Mycolicibacterium smegmatis ispG (4-hydroxy-3-methylbut-2-en-1-yl diphosphate synthase)

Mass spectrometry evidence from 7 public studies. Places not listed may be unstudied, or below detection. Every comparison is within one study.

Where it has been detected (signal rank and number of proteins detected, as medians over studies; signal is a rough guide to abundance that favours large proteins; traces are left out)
- cultured cells	no. 460 of 3200 (6 studies, 300 to 660)

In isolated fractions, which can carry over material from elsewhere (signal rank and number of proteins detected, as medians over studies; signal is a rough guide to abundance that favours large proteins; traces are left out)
- cultured cells, soluble fraction	no. 360 of 1600 (1 study)
- cultured cells, ribosomes	no. 780 of 3100 (1 study)